== Bos taurus TPD52L2 TPD52 like 2 ==

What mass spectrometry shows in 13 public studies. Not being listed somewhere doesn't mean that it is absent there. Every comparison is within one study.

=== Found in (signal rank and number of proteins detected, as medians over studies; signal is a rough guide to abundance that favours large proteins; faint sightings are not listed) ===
- 4-6 cell embryo — no. 210 of 1600 (1 study)
- 8-12 cell embryo — no. 220 of 1600 (1 study)
- testis — no. 540 of 4400 (1 study)
- oocytes — no. 260 of 840 (1 study)
- embryo — no. 460 of 1700 (1 study)
- MDBK cells — no. 960 of 3100 (1 study)
- MDBK cells (Bos taurus with Caprine alphaherpesvirus 1) — no. 960 of 3100 (1 study)
- anterior pituitary — no. 1200 of 3800 (1 study)
- rumen epithelium — no. 1100 of 3000 (1 study)
- endometrial epithelial cells — no. 850 of 1700 (1 study)
- blastocyst — no. 980 of 2200 (2 studies, 800 to 1200)
- kidney — no. 1600 of 5200 (1 study)
- arcuate nucleus — no. 1800 of 4300 (1 study)
- granulosa cells — no. 1900 of 4100 (1 study)
- myoblasts — no. 2300 of 4800 (1 study)

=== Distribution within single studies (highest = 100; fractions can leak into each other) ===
- 4-6 cell embryo 100, 8-12 cell embryo 96, blastocyst 37